Title: Adamts5 knockout versus wild-type embryonic mouse cardiac outflow tract

ADAMTS5 is a secreted metalloprotease that cleaves the proteoglycans versican and aggrecan in the extracellular matrix. Mice lacking Adamts5 develop aortic valve malformations together with abnormalities of the ascending aorta. Embryonic cardiac outflow tracts, the precursor of the aortic valve and ascending aorta, were compared between Adamts5-/- and wild-type mice by label-free mass spectrometry.

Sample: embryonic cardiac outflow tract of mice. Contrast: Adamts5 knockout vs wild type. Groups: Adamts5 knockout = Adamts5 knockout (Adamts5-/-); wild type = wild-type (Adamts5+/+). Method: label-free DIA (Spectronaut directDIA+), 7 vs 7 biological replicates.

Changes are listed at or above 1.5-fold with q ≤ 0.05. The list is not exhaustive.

Of 6276 proteins compared, 5 were higher and none lower in “Adamts5 knockout” than in “wild type”.

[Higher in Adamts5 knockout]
• Ptx3  3.8x, 7/7 agree
• Hapln1  2.9x, 7/7 agree
• Itih2  2.4x, 7/7 agree
• Vcan  2x, 7/7 agree
• Frmpd1  1.9x, 7/7 agree

Versican, the main ADAMTS5 substrate in the developing heart, rises in the knockout, as expected when its cleavage is lost. Hapln1, Ptx3 and Itih2 all take part in assembling hyaluronan-rich matrix together with versican, so four of the five changes share an extracellular matrix theme. Itih2 is mainly made by the liver and circulates in plasma, so part of its signal may come from blood in the tissue.